== ND4, NADH-ubiquinone oxidoreductase chain 4 in Arabidopsis thaliana [P93313] ==

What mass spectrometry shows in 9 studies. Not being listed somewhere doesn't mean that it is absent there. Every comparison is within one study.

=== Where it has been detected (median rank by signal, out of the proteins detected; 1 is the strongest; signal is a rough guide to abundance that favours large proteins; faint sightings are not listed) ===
- seed: rank 970 of 7800 (1 study)
- seedling: rank 2000 of 3800 (3 studies, 1300 to 2500)
- root: rank 3200 of 7600 (3 studies, 1200 to 3700)
- whole plant: rank 7200 of 10000 (1 study)

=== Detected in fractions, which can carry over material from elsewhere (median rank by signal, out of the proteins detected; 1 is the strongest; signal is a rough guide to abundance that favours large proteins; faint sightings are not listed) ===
- seed, polysomes: rank 410 of 5300 (1 study)
- seed, monosomes: rank 1300 of 6300 (1 study)

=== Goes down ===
- lon1-1 mutant vs wild type Col-0 [8-day-old dark-grown seedlings of Arabidopsis thaliana]: 2.3× (n=3)